Leucine-rich repeat-containing protein 25 (LRRC25), Homo sapiens [Q8N386]

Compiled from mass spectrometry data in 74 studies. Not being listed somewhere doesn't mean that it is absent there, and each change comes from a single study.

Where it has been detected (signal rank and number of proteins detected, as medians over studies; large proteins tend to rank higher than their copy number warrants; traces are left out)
- microglia	rank 1300 of 7200 (1 study)
- blood neutrophils	rank 1200 of 4000 (7 studies, 810 to 1900)
- urine	rank 950 of 2100 (4 studies, 820 to 1300)
- iPSC-derived microglia	rank 1700 of 6500 (3 studies, 1500 to 3800)
- monocyte-derived macrophages	rank 1400 of 4300 (7 studies, 900 to 2900)
- monocytes (Homo sapiens with Zika virus)	rank 1200 of 2800 (1 study)
- monocytes	rank 1300 of 2900 (4 studies, 720 to 2200)
- neutrophils	rank 1500 of 3200 (3 studies, 640 to 1700)
- iPSC-derived macrophages	rank 2000 of 5300 (3 studies, 1600 to 3100)
- peripheral blood mononuclear cells	rank 2400 of 6100 (4 studies, 1400 to 3800)
- circulating osteoprogenitor cells	rank 1600 of 2900 (1 study)
- carotid atherosclerotic plaque	rank 2300 of 4400 (1 study)
- AML blasts	rank 2700 of 5800 (2 studies, 2600 to 2900)
- intermediate monocytes	rank 2400 of 4100 (1 study)
- macrophages	rank 2300 of 3600 (2 studies, 2000 to 2500)
- THP-1 macrophages	rank 2800 of 5500 (2 studies, 2200 to 3400)
- peripheral blood AML blasts	rank 3000 of 5500 (1 study)
- HMy2.C1R cells	rank 3600 of 7700 (1 study)
- craniopharyngioma	rank 3100 of 5300 (1 study)
- NB4 cells	rank 2700 of 3800 (1 study)
- peripheral blood leukemia cells	rank 3300 of 5600 (3 studies, 3100 to 3300)
- AML cells	rank 3400 of 6000 (1 study)
- vertebra bone marrow	rank 3300 of 5400 (1 study)
- liver	rank 3400 of 5600 (3 studies, 2600 to 3600)
- vertebra	rank 3500 of 5700 (1 study)
- pelvis bone marrow	rank 3400 of 5500 (1 study)
- skull	rank 3300 of 5100 (1 study)
- pelvis	rank 3500 of 5400 (1 study)
- MV4-11 cells	rank 4100 of 7400 (3 studies, 3700 to 4800)
- melanoma	rank 4400 of 7300 (1 study)
- thoracic aorta	rank 4200 of 6800 (1 study)
- synovial membrane	rank 4700 of 7000 (1 study)
- mobilized peripheral blood CD34+ cells	rank 5200 of 8300 (1 study)
- pancreatic tumor	rank 5100 of 7600 (1 study)
- breast	rank 5100 of 7300 (1 study)
- ovarian tumor	rank 5800 of 8900 (1 study)

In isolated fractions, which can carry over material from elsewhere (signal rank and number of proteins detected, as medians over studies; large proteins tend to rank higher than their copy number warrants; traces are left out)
- BJAB cells, cell surface	rank 120 of 940 (1 study)
- ARH-77 cells, cell surface	rank 700 of 2500 (1 study)
- ascites, extracellular vesicles	rank 810 of 2900 (1 study)

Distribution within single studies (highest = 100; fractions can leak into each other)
- stromal vascular fraction 100, white adipose tissue 24

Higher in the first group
- large extracellular vesicles isolated from blood plasma of healthy adults | 7 days storage vs immediate processing, citrate tube | quantified only in Citrate 7 d (n=3)
- human Calu-3 lung adenocarcinoma cells | ancestral SARS-CoV-2 (3 days) vs not infected | 1.3× (n=3)
- infrarenal abdominal aorta tissue from human adults | aneurysm tissue without thrombus vs control aorta | 6.7× (n=5)
- human iPSC-derived microglia-like cells | 1000 nM PTN vs untreated | 1.7× (n=4)
- primary human monocyte-derived macrophages differentiated in vitro from blood CD14+ monocytes | M2a (M-CSF, then IL-4 and IL-13) vs M1 (GM-CSF, then LPS and IFN-γ) | 2.2× (n=4)
- primary human monocyte-derived macrophages differentiated in vitro from blood CD14+ monocytes | M2c (M-CSF, then IL-10) vs M1 (GM-CSF, then LPS and IFN-γ) | 3.6× (n=4)

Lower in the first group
- macrophages differentiated from human induced pluripotent stem cells | IL-4 (48 h) vs untreated | 1.6× (n=3)
- fresh-frozen tumour tissue from patients with liver or bile duct cancers | hepatocellular carcinoma vs intrahepatic cholangiocarcinoma on normal liver | 5.2× (n=6)
- monocyte-derived myeloid cells from healthy human blood donors vs monocytes from healthy human blood donors | M1 macrophages vs monocytes | 2.7× (n=3)
- monocyte-derived myeloid cells from healthy human blood donors vs monocytes from healthy human blood donors | M2 macrophages vs monocytes | 3.4× (n=3)
- surface proteins of human monocyte-derived macrophages differentiated in culture from CD14+ blood monocytes | interferon gamma (M1 polarisation) vs M-CSF-only control | 2× (n=2)
- surface proteins of human monocyte-derived macrophages differentiated in culture from CD14+ blood monocytes | interleukin-4 (M2a polarisation) vs M-CSF-only control | 3.6× (n=2)
- in vitro polarized macrophages derived from blood monocytes of healthy donors | M1 polarization (LPS + IFN-gamma) vs M2 polarization (IL-4 + IL-13) | 2.1× (n=3)

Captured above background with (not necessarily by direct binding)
- streptavidin pull-downs from human NB4 promyelocytic leukemia cells differentiated with ATRA for 7 days | BirA-KINDLIN3 vs wild type, both with biotin | quantified only in BirA-KINDLIN3 + biotin (n=3)

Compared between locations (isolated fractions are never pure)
- Homo sapiens | low-density vs normal-density neutrophils, both from G-CSF-treated donors | 15× lower (n=6)
- Homo sapiens | monocytes vs CD8+ T cells | quantified only in Monocytes (n=4)
- Homo sapiens | whole adipose tissue vs stromal vascular fraction | 3.5× lower (n=7)